**Homo sapiens RING finger protein 214 (RNF214) (entries 1 to 263 of 526)**

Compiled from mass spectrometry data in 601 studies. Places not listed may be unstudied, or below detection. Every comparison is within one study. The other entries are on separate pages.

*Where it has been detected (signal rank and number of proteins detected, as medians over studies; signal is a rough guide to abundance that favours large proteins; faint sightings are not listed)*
  VL-17A cells  no. 870 of 6100 (1 study)
  iPSC-derived neuronal cells  no. 1000 of 7600 (1 study)
  ABC-1 cells  no. 770 of 3300 (1 study)
  NCI-H929 cells  no. 1300 of 8500 (1 study)
  iPSC-derived neural cells  no. 1300 of 8300 (1 study)
  choroid plexus organoids  no. 1200 of 6300 (1 study)
  MAST109 cells  no. 1500 of 8700 (1 study)
  embryoid bodies  no. 1400 of 7200 (1 study)
  RC-K8 cells  no. 1500 of 7800 (1 study)
  Mast97 cells  no. 1600 of 8700 (1 study)
  lentoid bodies  no. 1600 of 8700 (1 study)
  JJN-3 cells  no. 1700 of 8400 (1 study)
  testis  no. 1500 of 5700 (1 study)
  giant cell tumor of bone cells  no. 1600 of 7000 (1 study)
  MRC-5 cells  no. 1500 of 5900 (1 study)
  neuroblastoma cells  no. 1000 of 2700 (2 studies, 710 to 1300)
  KCNR cells  no. 1800 of 8700 (1 study)
  KBM-7 cells  no. 1700 of 7500 (1 study)
  SK-N-SH cells (Homo sapiens with Severe acute respiratory syndrome coronavirus 2)  no. 1400 of 4600 (1 study)
  MDA-MB-231-LM2 cells  no. 1500 of 5600 (1 study)
  MRC-5 cells (Homo sapiens with Simian adenovirus Y25 with Severe acute respiratory syndrome coronavirus 2)  no. 1600 of 5900 (1 study)
  osteosarcoma cells  no. 1700 of 7100 (1 study)
  MKN45 cells  no. 1000 of 2400 (1 study)
  NCI-H1568 cells  no. 1800 of 7200 (1 study)
  SNU-C5 cells (Homo sapiens with Escherichia coli)  no. 2000 of 9100 (1 study)
  Hs 578T cells  no. 1600 of 5500 (1 study)
  LM2 cells  no. 1800 of 7400 (1 study)
  SNU-C5 cells  no. 1900 of 8000 (1 study)
  foreskin fibroblasts  no. 1800 of 7200 (1 study)
  SK-N-BE(2) cells  no. 1800 of 6600 (2 studies, 1600 to 1900)
  HFFF-TERT fibroblasts (Homo sapiens with Human betaherpesvirus 5)  no. 2000 of 7800 (1 study)
  blastocyst  no. 1700 of 5800 (1 study)
  mesenchymal stem cells  no. 2000 of 7500 (1 study)
  induced neurons  no. 1900 of 6700 (4 studies, 1600 to 2500)
  MOLT-4 cells  no. 1700 of 5600 (2 studies, 1700 to 1800)
  LNCaP AI cells  no. 1900 of 6700 (1 study)
  mesangial cells  no. 1900 of 6800 (1 study)
  CHME3 cells  no. 1400 of 3800 (1 study)
  BT-549 cells  no. 1800 of 5900 (4 studies, 1300 to 2600)
  ME-1 cells  no. 1800 of 5800 (1 study)
  cancer cell lines  no. 2000 of 6900 (2 studies, 820 to 3200)
  luminal progenitor cells  no. 1900 of 5800 (1 study)
  osteoblasts  no. 2100 of 7100 (1 study)
  OCI-Ly1 cells  no. 2200 of 7900 (1 study)
  NALM-6 cells  no. 2200 of 8100 (1 study)
  CD34+ hematopoietic stem/progenitor cells  no. 2100 of 7000 (1 study)
  HFFF-TERT fibroblasts (Homo sapiens with human cytomegalovirus)  no. 2100 of 7300 (1 study)
  kidney tubular epithelial cells  no. 2400 of 9200 (1 study)
  TIG-3 cells  no. 2000 of 6700 (1 study)
  KG-1a cells  no. 1900 of 6000 (1 study)
  iPSC-derived dopaminergic neurons  no. 2400 of 8800 (1 study)
  SK-N-BE(2) cells (Homo sapiens with Human alphaherpesvirus 3)  no. 1900 of 5600 (1 study)
  neural stem cells  no. 2400 of 8400 (2 studies, 2100 to 2600)
  dental pulp stem cells  no. 1700 of 4400 (1 study)
  HEL92.1.7 cells  no. 2000 of 5800 (1 study)
  T47D cells  no. 2000 of 5700 (4 studies, 1600 to 2500)
  SK-MEL-28 cells  no. 2800 of 11000 (1 study)
  ARPE-19 cells  no. 2500 of 8300 (1 study)
  GSC456 glioblastoma stem cells  no. 2300 of 7000 (1 study)
  SH-SY5Y cells  no. 2400 of 7500 (13 studies, middle half 1800 to 2500)
  T-ALL cells  no. 2400 of 7500 (1 study)
  MCF7 and T47D cells  no. 2400 of 7400 (1 study)
  DAOY cells  no. 2300 of 7000 (1 study)
  prefrontal cortex  no. 2600 of 8500 (1 study)
  Caco-2 cells (Homo sapiens with Severe acute respiratory syndrome coronavirus 2)  no. 2000 of 5100 (4 studies, 1300 to 3000)
  SK-BR-3 cells  no. 2100 of 5700 (2 studies, 1600 to 2600)
  A549 cells (Homo sapiens with Simian adenovirus Y25 with Severe acute respiratory syndrome coronavirus 2)  no. 2200 of 6400 (1 study)
  embryonic stem cells  no. 2500 of 8100 (4 studies, 1300 to 3500)
  glioblastoma cells  no. 2400 of 7200 (3 studies, 2200 to 3500)
  MDA-MB-468 cells  no. 2200 of 6200 (4 studies, 1100 to 3100)
  dermal microvascular endothelial cells  no. 2300 of 6700 (2 studies, 1800 to 2800)
  Caco-2 cells  no. 2200 of 6000 (4 studies, 1800 to 2600)
  cultured cancer cells  no. 2600 of 8300 (1 study)
  NB1 cells  no. 2600 of 8300 (2 studies, 980 to 4300)
  stem cell-derived cerebral organoids  no. 2100 of 5600 (1 study)
  heart left ventricle  no. 2100 of 5300 (2 studies, 510 to 3700)
  MDA-MB-231 cells  no. 2200 of 5700 (22 studies, middle half 1800 to 2700)
  neurons  no. 2200 of 5800 (1 study)
  EBC-1 cells  no. 2400 of 7100 (1 study)
  skin fibroblasts  no. 1800 of 3900 (4 studies, 1600 to 2200)
  cultured breast cell line  no. 2400 of 6900 (1 study)
  UM-UC-3 cells  no. 2100 of 5200 (1 study)
  Kasumi-1 cells  no. 2000 of 4500 (3 studies, 1400 to 2800)
  iPSC-derived myoblasts  no. 2200 of 5700 (1 study)
  SNU-423 cells  no. 2400 of 6600 (1 study)
  Ishikawa cells  no. 2500 of 6800 (1 study)
  diffuse intrinsic pontine glioma cells  no. 1700 of 3300 (1 study)
  fibroblasts (Homo sapiens with human cytomegalovirus)  no. 2400 of 6600 (1 study)
  Jurkat cells  no. 2500 of 6800 (11 studies, middle half 2400 to 3000)
  iPSC-derived retinal pigment epithelium  no. 2600 of 7600 (1 study)
  Flp-In 293 cells  no. 2600 of 7700 (1 study)
  neural progenitor cells  no. 2600 of 7300 (3 studies, 2200 to 2800)
  HT-29 cells  no. 2600 of 7500 (5 studies, 1700 to 4200)
  HFE145 cells  no. 1500 of 2400 (1 study)
  HAP1 cells  no. 2600 of 7100 (10 studies, middle half 2300 to 3500)
  aortic smooth muscle cells  no. 2200 of 5300 (1 study)
  colon organoids  no. 2600 of 7500 (1 study)
  BLM cells  no. 2700 of 7700 (1 study)
  LS180 cells  no. 3200 of 11000 (1 study)
  iPSC-derived cardiac cells  no. 2500 of 6800 (1 study)
  double-positive cells  no. 2300 of 5800 (1 study)
  iPSC-derived midbrain progenitor cells  no. 2500 of 6700 (1 study)
  MFM223 and MDA-MB-231 cells  no. 2600 of 6900 (1 study)
  COR-L24 cells  no. 2900 of 8500 (1 study)
  HFFF-TERT fibroblasts  no. 2600 of 6900 (2 studies, 2000 to 3200)
  NCI-H292 cells  no. 2400 of 6000 (1 study)
  HMy2.C1R cells  no. 2800 of 7700 (1 study)
  A2780 cells  no. 2500 of 6100 (4 studies, 1200 to 3700)
  Merkel cell carcinoma xenograft tumor (Homo sapiens with Mus musculus)  no. 3300 of 11000 (1 study)
  lymphoma cell lines  no. 3000 of 9100 (1 study)
  SEM cells  no. 2900 of 8100 (1 study)
  medulloblastoma tumor  no. 2900 of 8300 (1 study)
  1321N1 cells  no. 3300 of 11000 (1 study)
  bone marrow mesenchymal stem cells  no. 2400 of 5500 (2 studies, 2100 to 2700)
  UT-7 cells  no. 2400 of 5900 (1 study)
  SUM159PT cells  no. 2600 of 6400 (3 studies, 2100 to 4100)
  colon goblet cells  no. 2600 of 6800 (1 study)
  Ewing sarcoma cells  no. 2700 of 7300 (1 study)
  HFFF-TERT fibroblasts (Homo sapiens with Vaccinia virus)  no. 2700 of 6900 (2 studies, 2100 to 3300)
  fibroblasts  no. 2700 of 7000 (4 studies, 1500 to 4400)
  blood platelets  no. 2100 of 4100 (1 study)
  BE(2)-C cells  no. 2400 of 5400 (2 studies, 2100 to 2800)
  medulloblastoma  no. 2900 of 7700 (2 studies)
  SET-2 cells  no. 2500 of 5900 (1 study)
  renal proximal tubular epithelial cells (Homo sapiens with BK polyomavirus)  no. 2800 of 7500 (1 study)
  induced pluripotent stem cells  no. 2900 of 7800 (11 studies, middle half 2500 to 3600)
  MM6 cells  no. 2500 of 5900 (1 study)
  SW620 cells  no. 2700 of 6700 (4 studies, 2500 to 3900)
  cortical organoids  no. 2300 of 4900 (4 studies, 2000 to 2700)
  OECM-1 cells  no. 2700 of 6700 (1 study)
  Hep3B2.1-7 cells  no. 2700 of 6600 (1 study)
  renal proximal tubular epithelial cells  no. 2900 of 7500 (1 study)
  fibroblasts (Homo sapiens with Murine respirovirus)  no. 2900 of 7300 (1 study)
  pericytes (Homo sapiens with Human immunodeficiency virus 1 with Severe acute respiratory syndrome coronavirus 2)  no. 2700 of 6500 (1 study)
  HaCaT cells (Homo sapiens with Human alphaherpesvirus 1)  no. 2600 of 5800 (1 study)
  hTERT RPE-1 cells  no. 3000 of 7800 (2 studies, 2100 to 3900)
  hippocampus  no. 2300 of 4700 (2 studies, 2000 to 2600)
  pericytes  no. 2700 of 6500 (1 study)
  cerebral organoids  no. 2800 of 6800 (5 studies, 1300 to 3900)
  HT-1080 cells  no. 3100 of 8200 (3 studies, 2500 to 3300)
  pericytes (Homo sapiens with Severe acute respiratory syndrome coronavirus 2)  no. 2700 of 6500 (1 study)
  urothelial cells (Homo sapiens with BK polyomavirus)  no. 2900 of 7500 (1 study)
  Calu-3 cells (Homo sapiens with Severe acute respiratory syndrome coronavirus 2)  no. 2900 of 7400 (3 studies, 2900 to 4500)
  TEX cells  no. 2800 of 6800 (1 study)
  pluripotent stem cell-derived neurons  no. 2200 of 4100 (1 study)
  NCI-H1975 cells  no. 3000 of 7900 (1 study)
  lung microvascular endothelial cells  no. 2300 of 4600 (1 study)
  LP-1 cells  no. 3100 of 8100 (1 study)
  coronary artery smooth muscle cells  no. 2200 of 4000 (1 study)
  urothelial cells  no. 3000 of 7500 (1 study)
  NT2-D1 cells  no. 2400 of 4800 (1 study)
  1BR3-hTERT cells  no. 3000 of 7400 (1 study)
  germinal vesicle oocytes  no. 2700 of 6000 (1 study)
  EA.hy926 cells  no. 3100 of 7900 (2 studies, 2700 to 3500)
  Panc-1 cells  no. 2800 of 6600 (5 studies, 2200 to 4000)
  Mono-Mac-6 cells  no. 2700 of 6000 (1 study)
  MUTZ-3 cells  no. 2300 of 4200 (1 study)
  H460 cells  no. 2800 of 6500 (1 study)
  NB4 cells  no. 2700 of 6000 (1 study)
  HL-60 cells  no. 2600 of 5500 (4 studies, 1300 to 3700)
  OV81.2 cells  no. 3000 of 7200 (1 study)
  HFFF2 cells (Homo sapiens with Human betaherpesvirus 5)  no. 2900 of 6800 (1 study)
  A549-hACE2 cells (Homo sapiens with Severe acute respiratory syndrome coronavirus 2)  no. 2900 of 6700 (1 study)
  OCI-AML2 cells  no. 2600 of 5200 (2 studies, 2000 to 3200)
  A549-hACE2 cells  no. 2900 of 6700 (1 study)
  HFFF2 cells  no. 2900 of 6700 (1 study)
  VCaP cells  no. 2800 of 6300 (2 studies, 2400 to 3200)
  SK-MEL-147 cells  no. 3200 of 8000 (1 study)
  naive pluripotent stem cells  no. 2300 of 4300 (1 study)
  midbrain organoids  no. 2400 of 4400 (2 studies, 1600 to 3100)
  H9 embryonic stem cells  no. 2400 of 4600 (1 study)
  brain organoids (Homo sapiens with Oropouche virus)  no. 2600 of 5200 (1 study)
  PNT1A cells  no. 2600 of 5300 (1 study)
  D283 Med cells  no. 3500 of 9600 (1 study)
  OPM-2 cells  no. 3200 of 8100 (1 study)
  spleen  no. 2000 of 3200 (1 study)
  LX-2 cells  no. 3100 of 7300 (2 studies, 3000 to 3100)
  H441 cells  no. 3200 of 7700 (2 studies)
  HCT116 cells  no. 2900 of 6500 (20 studies, middle half 2500 to 3600)
  T24 cells  no. 3200 of 7700 (2 studies, 2400 to 4000)
  Ramos cells  no. 2900 of 6600 (3 studies, 2600 to 3200)
  MV4-11 cells  no. 3000 of 6700 (5 studies, 1700 to 4800)
  HEK293T cells  no. 2800 of 5800 (32 studies, middle half 2100 to 3500)
  K562 cells  no. 2900 of 6200 (19 studies, middle half 2100 to 3500)
  DU145 cells  no. 2900 of 6200 (2 studies, 2800 to 3000)
  Huh7 cells (Homo sapiens with Severe acute respiratory syndrome coronavirus 2)  no. 2800 of 5900 (2 studies, 1700 to 3900)
  tumor  no. 2900 of 6200 (1 study)
  trophectoderm-like cells  no. 3400 of 8600 (1 study)
  SW1990 cells  no. 3100 of 7000 (1 study)
  SKM-1 cells  no. 2800 of 6000 (1 study)
  white matter  no. 3000 of 6900 (1 study)
  kidney organoids  no. 2200 of 3500 (1 study)
  KMS-34 cells  no. 2500 of 4700 (1 study)
  MCF10A cells  no. 3200 of 7200 (5 studies, 1900 to 4600)
  U-937 cells  no. 2900 of 6100 (4 studies, 2800 to 3400)
  A549-ACE2 cells (Homo sapiens with Severe acute respiratory syndrome-related coronavirus)  no. 2600 of 4800 (1 study)
  coronary artery endothelial cells  no. 2600 of 4800 (2 studies, 2300 to 2900)
  RH36 cells  no. 2400 of 4300 (1 study)
  293T cells (Homo sapiens with Severe acute respiratory syndrome coronavirus 2)  no. 3300 of 7600 (1 study)
  293T cells  no. 3300 of 7600 (1 study)
  KM12C cells  no. 3100 of 6800 (1 study)
  BJ-5ta cells  no. 3000 of 6400 (1 study)
  SCC13 cells  no. 2500 of 4400 (1 study)
  A375 cells  no. 3000 of 6200 (10 studies, middle half 2800 to 3100)
  platelets  no. 2100 of 3100 (1 study)
  OCI-AML5 cells  no. 2900 of 5900 (1 study)
  THP-1 macrophages (Homo sapiens with Vaccinia virus)  no. 3200 of 7200 (1 study)
  HEK293 cells  no. 3200 of 7100 (31 studies, middle half 2800 to 3900)
  A1847 cells  no. 2500 of 4400 (1 study)
  pancreatic cancer cell lines  no. 2300 of 3500 (1 study)
  low-grade serous ovarian carcinoma cell lines  no. 2800 of 5500 (1 study)
  TT cells  no. 3400 of 8100 (1 study)
  SW480 cells  no. 3200 of 6900 (7 studies, 1900 to 4300)
  AsPC-1 cells  no. 3100 of 6700 (1 study)
  skin-derived mast cells  no. 2400 of 4100 (1 study)
  skin tumor  no. 3100 of 6500 (1 study)
  telencephalic organoids  no. 2900 of 5900 (1 study)
  PLB-985 cells  no. 2900 of 5900 (1 study)
  colorectal cancer organoids  no. 3000 of 6200 (1 study)
  HEL cells  no. 2900 of 5500 (1 study)
  retinal pigment epithelium  no. 3300 of 7100 (1 study)
  OCI-AML3 cells  no. 2600 of 4300 (3 studies, 1900 to 2800)
  LM3 cells  no. 2800 of 5300 (1 study)
  MM.1S cells  no. 3200 of 6900 (4 studies, 2900 to 3700)
  OVCAR-8 cells  no. 3100 of 6300 (2 studies, 2700 to 3400)
  iPSC-derived neurons  no. 3200 of 6900 (5 studies, 2700 to 4900)
  SD-1 cells  no. 2900 of 5700 (1 study)
  dermal fibroblasts  no. 3000 of 5800 (5 studies, 1800 to 3900)
  JHOC-5 cells  no. 3200 of 6900 (2 studies, 3200 to 3300)
  granulosa cells  no. 3000 of 5700 (1 study)
  fibroblasts (Homo sapiens with Human betaherpesvirus 5)  no. 3200 of 6900 (1 study)
  LPS141 cells  no. 3600 of 8200 (1 study)
  PSN1 cells  no. 3700 of 8900 (1 study)
  entorhinal cortex  no. 2700 of 4800 (1 study)
  breast tumor  no. 3200 of 6700 (1 study)
  SK-OV-3 cells  no. 2600 of 4400 (2 studies, 1900 to 3300)
  ovarian clear cell carcinoma cells  no. 3100 of 6100 (1 study)
  hippocampal graft (Homo sapiens with Mus musculus)  no. 3400 of 7600 (1 study)
  MOLM-13 cells  no. 3000 of 5800 (3 studies, 1200 to 4400)
  A549 cells  no. 3400 of 7400 (16 studies, middle half 2600 to 4200)
  soleus muscle  no. 3000 of 5800 (1 study)
  Ewing sarcoma xenograft tumors (Homo sapiens with Mus musculus)  no. 3000 of 5600 (1 study)
  EOL-1 cells  no. 3000 of 5900 (1 study)
  A549-ACE2 cells (Homo sapiens with Severe acute respiratory syndrome coronavirus 2)  no. 2800 of 5200 (3 studies, 2800 to 2900)
  BT-20 cells  no. 3600 of 8100 (1 study)
  HPAC cells  no. 3100 of 6100 (1 study)
  KG-1 cells  no. 3100 of 6000 (1 study)
  U1 cells (Homo sapiens with Human immunodeficiency virus 1)  no. 3200 of 6400 (1 study)
  SK-N-BE(2)-C cells  no. 2700 of 4700 (1 study)
  THP-1 cells  no. 3100 of 6100 (10 studies, middle half 2800 to 3300)
  liver sinusoidal endothelial cells  no. 3300 of 6800 (1 study)
  22Rv1 cells  no. 3300 of 6700 (3 studies, 2400 to 4100)
  iPSC-derived midbrain dopaminergic neurons  no. 3300 of 6800 (2 studies, 2800 to 3800)
  iPSC-derived astrocytes (Homo sapiens with JC polyomavirus)  no. 3500 of 7600 (1 study)
  glioma stem cells  no. 3700 of 8500 (2 studies, 3600 to 3800)
  Capan-2 cells  no. 2800 of 4900 (1 study)
  KM12SM cells  no. 3300 of 6700 (1 study)
  lung  no. 4000 of 9800 (2 studies, 3800 to 4200)
  GAMG cells  no. 3400 of 7000 (2 studies, 3200 to 3500)
  HaCaT cells  no. 3700 of 8400 (3 studies, 2600 to 5000)
  WM239A cells  no. 3400 of 7200 (1 study)
  WaGa cells (Homo sapiens with Merkel cell polyomavirus)  no. 2600 of 4000 (1 study)
  temporal cortex  no. 2700 of 4300 (1 study)